Title: Sus scrofa Integrin beta-1-binding protein 2 (ITGB1BP2) [Q462R2]

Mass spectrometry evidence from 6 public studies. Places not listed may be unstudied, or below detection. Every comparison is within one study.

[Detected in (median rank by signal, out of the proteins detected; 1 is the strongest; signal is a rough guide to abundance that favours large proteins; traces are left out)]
* skeletal muscle (thigh) — no. 770 of 1700 (1 study)
* skeletal muscle (upper arm) — no. 780 of 1600 (1 study)
* heart left ventricle — no. 1300 of 3500 (1 study)
* skeletal muscle — no. 1300 of 2600 (2 studies, 1100 to 1600)
* longissimus dorsi muscle — no. 2100 of 5100 (1 study)
* left ventricle — no. 2300 of 5000 (1 study)
* left atrium — no. 2500 of 5200 (1 study)
* right ventricle — no. 2600 of 5000 (1 study)
* right atrium — no. 2900 of 5200 (1 study)

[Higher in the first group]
* 6 months vs 0 months old, large-body Lijiang pigs, in longissimus dorsi muscle of large-body Lijiang pigs: 1.7x (n=3)

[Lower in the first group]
* DMD exon 52 deletion vs wild type, younger than 1 week, in skeletal muscle of domestic pigs: 2.3x (n=4)